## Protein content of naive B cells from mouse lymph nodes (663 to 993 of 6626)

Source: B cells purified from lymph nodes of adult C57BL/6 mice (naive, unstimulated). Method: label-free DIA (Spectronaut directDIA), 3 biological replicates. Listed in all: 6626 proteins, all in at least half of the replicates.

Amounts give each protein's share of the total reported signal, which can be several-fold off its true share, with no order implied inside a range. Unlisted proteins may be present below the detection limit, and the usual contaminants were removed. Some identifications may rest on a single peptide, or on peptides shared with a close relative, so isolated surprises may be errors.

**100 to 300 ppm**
symbol,accession,name
Aars1,Q8BGQ7,"Alanine--tRNA ligase, cytoplasmic"
Abce1,P61222,ATP-binding cassette sub-family E member 1
Acad9,Q8JZN5,"Complex I assembly factor ACAD9, mitochondrial"
Acads,Q07417,"Short-chain specific acyl-CoA dehydrogenase, mitochondrial"
Acap1,Q8K2H4,"Arf-GAP with coiled-coil, ANK repeat and PH domain-containing protein 1"
Acot2,Q9QYR9,"Acyl-coenzyme A thioesterase 2, mitochondrial"
Acot9,Q9R0X4,"Acyl-coenzyme A thioesterase 9, mitochondrial"
Acta1,P68134,"Actin, alpha skeletal muscle"
Actr1a,P61164,Alpha-centractin
Adsl,P54822,Adenylosuccinate lyase
Ago1,Q8CJG1,Protein argonaute-1
Ago2,Q8CJG0,Protein argonaute-2
Ahnak,E9Q616,E9AHNAK nucleoprotein (desmoyokin)
Ahsa1,Q8BK64,Activator of 90 kDa heat shock protein ATPase homolog 1
Aifm1,Q9Z0X1,"Apoptosis-inducing factor 1, mitochondrial"
Ak2,Q9WTP6,"Adenylate kinase 2, mitochondrial"
Akap13,E9Q394,A-kinase anchor protein 13
Ankfy1,Q810B6,Rabankyrin-5
Ankrd44,B2RXR6,Serine/threonine-protein phosphatase 6 regulatory ankyrin repeat subunit B
Ap1g1,P22892,AP-1 complex subunit gamma-1
Ap1m1,P35585,AP-1 complex subunit mu-1
Ap2a1,P17426,AP-2 complex subunit alpha-1
Ap2b1,Q9DBG3,AP-2 complex subunit beta
Apeh,Q8R146,Acylamino-acid-releasing enzyme
Arap1,Q4LDD4,"Arf-GAP with Rho-GAP domain, ANK repeat and PH domain-containing protein 1"
Arhgap4,Q80Z68,Q80Rho GTPase activating protein 4
Arid1a,A2BH40,AT-rich interactive domain-containing protein 1A
Arl8a,Q8VEH3,ADP-ribosylation factor-like protein 8A
Atp5mg,Q9CPQ8,"ATP synthase F(0) complex subunit g, mitochondrial"
Atp6v1a,P50516,V-type proton ATPase catalytic subunit A
Atp6v1b2,P62814,"V-type proton ATPase subunit B, brain isoform"
B2m,P01887,Beta-2-microglobulin
Bcap31,Q61335,B-cell receptor-associated protein 31
Bin2,D3Z6Q9,Bridging integrator 2
Brd4,Q9ESU6,Bromodomain-containing protein 4
Bzw1,Q9CQC6,eIF5-mimic protein 2
Cacybp,Q9CXW3,Calcyclin-binding protein
Cad,B2RQC6,Multifunctional protein CAD
Camk2d,Q6PHZ2,Calcium/calmodulin-dependent protein kinase type II subunit delta
Capns1,O88456,Calpain small subunit 1
Card11,Q8CIS0,Caspase recruitment domain-containing protein 11
Cbx1,P83917,Chromobox protein homolog 1
Ccar1,Q8CH18,Cell division cycle and apoptosis regulator protein 1
Cd2ap,Q9JLQ0,CD2-associated protein
Cd79b,P15530,B-cell antigen receptor complex-associated protein beta chain
Clta,O08585,Clathrin light chain A
Cmtr1,Q9DBC3,Cap-specific mRNA (nucleoside-2'-O-)-methyltransferase 1
Cnbp,P53996,CCHC-type zinc finger nucleic acid binding protein
Copg1,Q9QZE5,Coatomer subunit gamma-1
Cpne3,Q8BT60,Copine-3
Cpsf1,Q9EPU4,Cleavage and polyadenylation specificity factor subunit 1
Cpsf2,O35218,Cleavage and polyadenylation specificity factor subunit 2
Cpt1a,P97742,"Carnitine O-palmitoyltransferase 1, liver isoform"
Crlf3,Q9Z2L7,Cytokine receptor-like factor 3
Cstf2,Q8BIQ5,Cleavage stimulation factor subunit 2
Ctsd,P18242,Cathepsin D
Ctss,O70370,Cathepsin S
Cyb5r3,Q9DCN2,NADH-cytochrome b5 reductase 3
Cyc1,Q9D0M3,"Cytochrome c1, heme protein, mitochondrial"
Cyria,Q8BHZ0,CYFIP-related Rac1 interactor A
Dctn2,Q99KJ8,Dynactin subunit 2
Ddt,O35215,D-dopachrome decarboxylase
Ddx23,D3Z0M9,D3Z0RNA helicase
Dffa,O54786,DNA fragmentation factor subunit alpha
Diaph1,O08808,Protein diaphanous homolog 1
Dlat,Q8BMF4,"Dihydrolipoyllysine-residue acetyltransferase component of pyruvate dehydrogenase complex, mitochondrial"
Dlst,Q9D2G2,"Dihydrolipoyllysine-residue succinyltransferase component of 2-oxoglutarate dehydrogenase complex, mitochondrial"
Dnaja1,P63037,DnaJ homolog subfamily A member 1
Dnaja2,Q9QYJ0,DnaJ homolog subfamily A member 2
Dnajc8,Q6NZB0,DnaJ homolog subfamily C member 8
Dnm1l,Q8K1M6,Dynamin-1-like protein
Dnmt1,P13864,DNA (cytosine-5)-methyltransferase 1
Dock10,Q8BZN6,Dedicator of cytokinesis protein 10
Dock11,A2AF47,Dedicator of cytokinesis protein 11
Dsp,E9Q557,Desmoplakin
Dync1li1,Q8R1Q8,Cytoplasmic dynein 1 light intermediate chain 1
Eef1b,O70251,Elongation factor 1-beta
Efr3a,Q8BG67,Protein EFR3 homolog A
Ehd1,Q9WVK4,EH domain-containing protein 1
Eif2s2,Q99L45,Eukaryotic translation initiation factor 2 subunit 2
Eif3d,O70194,Eukaryotic translation initiation factor 3 subunit D
Eif3e,P60229,Eukaryotic translation initiation factor 3 subunit E
Eif3l,Q8QZY1,Eukaryotic translation initiation factor 3 subunit L
Eif4g1,Q6NZJ6,Eukaryotic translation initiation factor 4 gamma 1
Eif6,O55135,Eukaryotic translation initiation factor 6
Emd,O08579,Emerin
Eml3,Q8VC03,Echinoderm microtubule-associated protein-like 3
Epb41l2,O70318,Band 4.1-like protein 2
Farsa,Q8C0C7,Phenylalanine--tRNA ligase alpha subunit
Farsb,Q9WUA2,Phenylalanine--tRNA ligase beta subunit
Fcrla,Q920A9,Fc receptor-like A
Fkbp3,Q62446,Peptidyl-prolyl cis-trans isomerase FKBP3
Fnbp1,Q80TY0,Formin-binding protein 1
Frg1,P97376,Protein FRG1
Fth1,P09528,Ferritin heavy chain
Ftl1,P29391,Ferritin light chain 1
G3bp1,P97855,Ras GTPase-activating protein-binding protein 1
Gar1,Q9CY66,H/ACA ribonucleoprotein complex subunit 1
Gatd3,Q9D172,"Glutamine amidotransferase-like class 1 domain-containing protein 3, mitochondrial"
Gdi1,P50396,Rab GDP dissociation inhibitor alpha
Gemin5,Q8BX17,Gem-associated protein 5
Gimap1,P70224,GTPase IMAP family member 1
Gimap8,Q75N62,GTPase IMAP family member 8
Gimap9,G3X987,GTPase IMAP family member 9
Glo1,Q9CPU0,Lactoylglutathione lyase
Gmfb,Q9CQI3,Glia maturation factor beta
Gmfg,Q9ERL7,Glia maturation factor gamma
Gmps,Q3THK7,GMP synthase [glutamine-hydrolyzing]
Gnb2,P62880,Guanine nucleotide-binding protein G(I)/G(S)/G(T) subunit beta-2
Grhpr,Q91Z53,Glyoxylate reductase/hydroxypyruvate reductase
Gripap1,Q8VD04,GRIP1-associated protein 1
Grk2,Q99MK8,Beta-adrenergic receptor kinase 1
Gtpbp4,Q99ME9,GTP-binding protein 4
H3-5,P02301,Histone H3.3C
Hars1,Q61035,"Histidine--tRNA ligase, cytoplasmic"
Hba,P01942,Hemoglobin subunit alpha
Hbb-b1,P02088,Hemoglobin subunit beta-1
Helz2,E9QAM5,3'-5' exoribonuclease HELZ2
Hint1,P70349,Adenosine 5'-monophosphoramidase HINT1
Hip1r,Q9JKY5,Huntingtin-interacting protein 1-related protein
Hmga1,P17095,High mobility group protein HMG-I/HMG-Y
Hnrnpdl,Q9Z130,Heterogeneous nuclear ribonucleoprotein D-like
Hnrnph2,P70333,Heterogeneous nuclear ribonucleoprotein H2
Hsd17b10,O08756,3-hydroxyacyl-CoA dehydrogenase type-2
Hspa1b,P17879,Heat shock 70 kDa protein 1B
Iars1,Q8BU30,"Isoleucine--tRNA ligase, cytoplasmic"
Idh2,P54071,"Isocitrate dehydrogenase [NADP], mitochondrial"
Ifi203,O35368,Interferon-activable protein 203
Impdh2,P24547,Inosine-5'-monophosphate dehydrogenase 2
Ivd,Q9JHI5,"Isovaleryl-CoA dehydrogenase, mitochondrial"
Kars1,Q99MN1,Lysine--tRNA ligase
Kctd12,Q6WVG3,BTB/POZ domain-containing protein KCTD12
Khdrbs1,Q60749,"KH domain-containing, RNA-binding, signal transduction-associated protein 1"
Kif5b,Q61768,Kinesin-1 heavy chain
Letm1,Q9Z2I0,Mitochondrial proton/calcium exchanger protein
Lonp1,Q8CGK3,"Lon protease homolog, mitochondrial"
Lpxn,Q99N69,Leupaxin
Lrrc47,Q505F5,Leucine-rich repeat-containing protein 47
Lrrc59,Q922Q8,Leucine-rich repeat-containing protein 59
Lsm2,O35900,U6 snRNA-associated Sm-like protein LSm2
Lsm4,Q9QXA5,U6 snRNA-associated Sm-like protein LSm4
Lypla2,Q9WTL7,Acyl-protein thioesterase 2
Magoh,P61327,Protein mago nashi homolog
Map2k1,P31938,Dual specificity mitogen-activated protein kinase kinase 1
Map2k2,Q63932,Dual specificity mitogen-activated protein kinase kinase 2
Map4,P27546,Microtubule-associated protein 4
Map4k1,P70218,Mitogen-activated protein kinase kinase kinase kinase 1
Mars1,Q68FL6,"Methionine--tRNA ligase, cytoplasmic"
Mat2a,Q3THS6,S-adenosylmethionine synthase isoform type-2
Mbnl1,Q9JKP5,Muscleblind-like protein 1
Mcl1,P97287,Induced myeloid leukemia cell differentiation protein Mcl-1 homolog
Me2,Q99KE1,"NAD-dependent malic enzyme, mitochondrial"
Mical1,Q8VDP3,[F-actin]-monooxygenase MICAL1
Mmaa,Q8C7H1,"Methylmalonic aciduria type A homolog, mitochondrial"
Mrps25,Q9D125,Small ribosomal subunit protein mS25
Mtap,Q9CQ65,S-methyl-5'-thioadenosine phosphorylase
Mtch2,Q791V5,Mitochondrial carrier homolog 2
Mtdh,Q80WJ7,Protein LYRIC
Mtrex,Q9CZU3,Exosome RNA helicase MTR4
Myh14,Q6URW6,Myosin-14
Myo18a,Q9JMH9,Unconventional myosin-XVIIIa
Myo1e,E9Q634,Unconventional myosin-Ie
Nampt,Q99KQ4,Nicotinamide phosphoribosyltransferase
Nans,Q99J77,N-acetylneuraminate-9-phosphate synthase
Nap1l4,Q78ZA7,Nucleosome assembly protein 1-like 4
Nasp,Q99MD9,Nuclear autoantigenic sperm protein
Ncbp1,Q3UYV9,Nuclear cap-binding protein subunit 1
Ncf1,Q09014,Neutrophil cytosol factor 1
Ncf4,P97369,Neutrophil cytosol factor 4
Ndufa4,Q62425,Cytochrome c oxidase subunit NDUFA4
Ndufa9,Q9DC69,"NADH dehydrogenase [ubiquinone] 1 alpha subcomplex subunit 9, mitochondrial"
Ndufs2,Q91WD5,"NADH dehydrogenase [ubiquinone] iron-sulfur protein 2, mitochondrial"
Ndufv1,Q91YT0,"NADH dehydrogenase [ubiquinone] flavoprotein 1, mitochondrial"
Nfkb1,P25799,Nuclear factor NF-kappa-B p105 subunit
Nfkb2,Q9WTK5,Nuclear factor NF-kappa-B p100 subunit
Nherf1,P70441,Na(+)/H(+) exchange regulatory cofactor NHE-RF1
Npepps,Q11011,Puromycin-sensitive aminopeptidase
Nsun2,Q1HFZ0,RNA cytosine C(5)-methyltransferase NSUN2
Nt5c,Q9JM14,"5'(3')-deoxyribonucleotidase, cytosolic type"
Nucks1,Q80XU3,Nuclear ubiquitous casein and cyclin-dependent kinase substrate 1
Nudt21,Q9CQF3,Cleavage and polyadenylation specificity factor subunit 5
Nup155,Q99P88,Nuclear pore complex protein Nup155
Nup205,B9EJ54,B9Nucleoporin 205
Nup93,Q8BJ71,Nuclear pore complex protein Nup93
Nup98,Q6PFD9,Nuclear pore complex protein Nup98-Nup96
Nxf1,Q99JX7,Nuclear RNA export factor 1
Oat,P29758,"Ornithine aminotransferase, mitochondrial"
Ostf1,Q62422,Osteoclast-stimulating factor 1
Otub1,Q7TQI3,Ubiquitin thioesterase OTUB1
Pabpc4,Q6PHQ9,Q6Polyadenylate-binding protein
Pabpn1,Q8CCS6,Polyadenylate-binding protein 2
Pafah1b1,P63005,Platelet-activating factor acetylhydrolase IB subunit beta
Pafah1b3,Q61205,Platelet-activating factor acetylhydrolase IB subunit alpha1
Paics,Q9DCL9,Bifunctional phosphoribosylaminoimidazole carboxylase/phosphoribosylaminoimidazole succinocarboxamide synthetase
Pck2,Q8BH04,"Phosphoenolpyruvate carboxykinase [GTP], mitochondrial"
Pdcd10,Q8VE70,Programmed cell death protein 10
Pdhb,Q9D051,"Pyruvate dehydrogenase E1 component subunit beta, mitochondrial"
Pdp1,Q3UV70,"[Pyruvate dehydrogenase [acetyl-transferring]]-phosphatase 1, mitochondrial"
Pgap1,Q3UUQ7,GPI inositol-deacylase
Pgm1,Q9D0F9,Phosphoglucomutase-1
Pgm2,Q7TSV4,Phosphopentomutase
Pik3ap1,Q9EQ32,Phosphoinositide 3-kinase adapter protein 1
Plaa,P27612,Phospholipase A-2-activating protein
Plek,Q9JHK5,Pleckstrin
Plrg1,Q922V4,Pleiotropic regulator 1
Pnkp,Q9JLV6,Bifunctional polynucleotide phosphatase/kinase
Pold1,P52431,DNA polymerase delta catalytic subunit
Poldip3,Q8BG81,Polymerase delta-interacting protein 3
Ppm1g,Q61074,Protein phosphatase 1G
Ppp1ca,P62137,Serine/threonine-protein phosphatase PP1-alpha catalytic subunit
Ppp1r12a,Q9DBR7,Protein phosphatase 1 regulatory subunit 12A
Ppp1r18,Q8BQ30,Phostensin
Ppp1r7,Q3UM45,Protein phosphatase 1 regulatory subunit 7
Ppp2r2a,Q6P1F6,Serine/threonine-protein phosphatase 2A 55 kDa regulatory subunit B alpha isoform
Prkcd,P28867,Protein kinase C delta type
Prkd2,Q8BZ03,Serine/threonine-protein kinase D2
Prpf31,Q8CCF0,U4/U6 small nuclear ribonucleoprotein Prp31
Prpf40a,Q9R1C7,Pre-mRNA-processing factor 40 homolog A
Psmc1,P62192,26S proteasome regulatory subunit 4
Psmc4,P54775,26S proteasome regulatory subunit 6B
Psmc5,P62196,26S proteasome regulatory subunit 8
Psmd12,Q9D8W5,26S proteasome non-ATPase regulatory subunit 12
Psmd13,Q9WVJ2,26S proteasome non-ATPase regulatory subunit 13
Psmd5,Q8BJY1,26S proteasome non-ATPase regulatory subunit 5
Psmd6,Q99JI4,26S proteasome non-ATPase regulatory subunit 6
Pspc1,Q8R326,Paraspeckle component 1
Ptbp2,Q91Z31,Polypyrimidine tract-binding protein 2
Ptpa,P58389,Serine/threonine-protein phosphatase 2A activator
Ptpn1,P35821,Tyrosine-protein phosphatase non-receptor type 1
Pycard,Q9EPB4,Apoptosis-associated speck-like protein containing a CARD
Pygb,Q8CI94,"Glycogen phosphorylase, brain form"
Qars1,Q8BML9,Glutamine--tRNA ligase
Rab1a,P62821,Ras-related protein Rab-1A
Rab1b,Q9D1G1,Ras-related protein Rab-1B
Rab21,P35282,Ras-related protein Rab-21
Rab2a,P53994,Ras-related protein Rab-2A
Rab5a,Q9CQD1,Ras-related protein Rab-5A
Rab5c,P35278,Ras-related protein Rab-5C
Rad21,Q61550,Double-strand-break repair protein rad21 homolog
Ranbp1,P34022,Ran-specific GTPase-activating protein
Rangap1,P46061,Ran GTPase-activating protein 1
Rap1b,Q99JI6,Ras-related protein Rap-1b
Rasa3,Q60790,Ras GTPase-activating protein 3
Rbm25,B2RY56,RNA-binding protein 25
Rbm8a,Q9CWZ3,RNA-binding protein 8A
Rel,P15307,Proto-oncogene c-Rel
Rpa1,Q8VEE4,Replication protein A 70 kDa DNA-binding subunit
Rpia,P47968,Ribose-5-phosphate isomerase
Rpl13a,P19253,Large ribosomal subunit protein uL13
Rpl15,Q9CZM2,Large ribosomal subunit protein eL15
Rpl19,P84099,Large ribosomal subunit protein eL19
Rpl29,P47915,Large ribosomal subunit protein eL29
Rpl32,P62911,Large ribosomal subunit protein eL32
Rpl34,Q9D1R9,Large ribosomal subunit protein eL34
Rpl37a,P61514,Large ribosomal subunit protein eL43
Rpl38,Q9JJI8,Large ribosomal subunit protein eL38
Rprd1b,Q9CSU0,Regulation of nuclear pre-mRNA domain-containing protein 1B
Rps15,P62843,Small ribosomal subunit protein uS19
Rps24,P62849,Small ribosomal subunit protein eS24
Rps27l,Q6ZWY3,Small ribosomal subunit protein eS27-like
Rps6ka3,P18654,Ribosomal protein S6 kinase alpha-3
Rrbp1,Q99PL5,Ribosome-binding protein 1
Rsl1d1,Q8BVY0,Ribosomal L1 domain-containing protein 1
RtcA,Q9D7H3,RNA 3'-terminal phosphate cyclase
RTRAF,Q9CQE8,"RNA transcription, translation and transport factor protein"
Safb2,Q80YR5,Scaffold attachment factor B2
Sart1,Q9Z315,U4/U6.U5 tri-snRNP-associated protein 1
Sdhb,Q9CQA3,"Succinate dehydrogenase [ubiquinone] iron-sulfur subunit, mitochondrial"
Sec11a,Q9R0P6,Signal peptidase complex catalytic subunit SEC11A
Sec23b,Q9D662,Protein transport protein Sec23B
Sec24c,G3X972,"G3Sec24 related gene family, member C (S. cerevisiae)"
Sec31a,Q3UPL0,Protein transport protein Sec31A
Septin11,Q8C1B7,Septin-11
Sfn,O70456,14-3-3 protein sigma
Sipa1,P46062,Signal-induced proliferation-associated protein 1
Slc25a4,P48962,ADP/ATP translocase 1
Smap2,Q7TN29,Stromal membrane-associated protein 2
Smarca2,Q6DIC0,SWI/SNF-related matrix-associated actin-dependent regulator of chromatin subfamily A member 2
Smarca4,Q3TKT4,SWI/SNF-related matrix-associated actin-dependent regulator of chromatin subfamily A member 4
Smarcc1,P97496,SWI/SNF complex subunit SMARCC1
Smarcc2,Q6PDG5,SWI/SNF complex subunit SMARCC2
Snrnp40,Q6PE01,U5 small nuclear ribonucleoprotein 40 kDa protein
Snw1,Q9CSN1,SNW domain-containing protein 1
Snx6,Q6P8X1,Sorting nexin-6
Sod2,P09671,"Superoxide dismutase [Mn], mitochondrial"
Son,Q9QX47,Protein SON
Sorl1,O88307,Sortilin-related receptor
Spcs2,Q9CYN2,Signal peptidase complex subunit 2
Srsf5,O35326,Serine/arginine-rich splicing factor 5
Stat3,P42227,Signal transducer and activator of transcription 3
Sting1,Q3TBT3,Stimulator of interferon genes protein
Stk4,Q9JI11,Serine/threonine-protein kinase 4
Sucla2,Q9Z2I9,"Succinate--CoA ligase [ADP-forming] subunit beta, mitochondrial"
Suclg1,Q9WUM5,"Succinate--CoA ligase [ADP/GDP-forming] subunit alpha, mitochondrial"
Suclg2,Q9Z2I8,"Succinate--CoA ligase [GDP-forming] subunit beta, mitochondrial"
Supt6h,Q62383,Transcription elongation factor SPT6
Sympk,Q80X82,Symplekin
Tagln3,Q9R1Q8,Transgelin-3
Tars1,Q9D0R2,"Threonine--tRNA ligase 1, cytoplasmic"
Tcerg1,Q8CGF7,Transcription elongation regulator 1
Tfam,P40630,"Transcription factor A, mitochondrial"
Thop1,Q8C1A5,Thimet oligopeptidase
Thumpd1,Q99J36,THUMP domain-containing protein 1
Tma7,Q8K003,Translation machinery-associated protein 7
Tnpo1,Q8BFY9,Transportin-1
Top2a,Q01320,DNA topoisomerase 2-alpha
Tor1aip1,Q921T2,Torsin-1A-interacting protein 1
Tpd52,Q62393,Tumor protein D52
Tpp2,Q64514,Tripeptidyl-peptidase 2
Trip12,G5E870,E3 ubiquitin-protein ligase TRIP12
Tsn,Q62348,Translin
Txn,P10639,Thioredoxin
Txnl1,Q8CDN6,Thioredoxin-like protein 1
U2af1,Q9D883,Splicing factor U2AF 35 kDa subunit
U2surp,Q6NV83,U2 snRNP-associated SURP motif-containing protein
Uba6,Q8C7R4,Ubiquitin-like modifier-activating enzyme 6
Ube2d2,P62838,Ubiquitin-conjugating enzyme E2 D2
Ublcp1,Q8BGR9,Ubiquitin-like domain-containing CTD phosphatase 1
Ubr4,A2AN08,E3 ubiquitin-protein ligase UBR4
Uchl3,Q9JKB1,Ubiquitin carboxyl-terminal hydrolase isozyme L3
Upf1,Q9EPU0,Regulator of nonsense transcripts 1
Urb1,Q571H0,Nucleolar pre-ribosomal-associated protein 1
Usp14,Q9JMA1,Ubiquitin carboxyl-terminal hydrolase 14
Usp39,Q3TIX9,Ubiquitin carboxyl-terminal hydrolase 39
Usp9x,P70398,Ubiquitin carboxyl-terminal hydrolase 9X
Vapa,Q9WV55,Vesicle-associated membrane protein-associated protein A
Wars1,P32921,"Tryptophan--tRNA ligase, cytoplasmic"
Was,P70315,Actin nucleation-promoting factor WAS
Wdr5,P61965,WD repeat-containing protein 5
Wipf1,Q8K1I7,WAS/WASL-interacting protein family member 1
Znf207,Q9JMD0,BUB3-interacting and GLEBS motif-containing protein ZNF207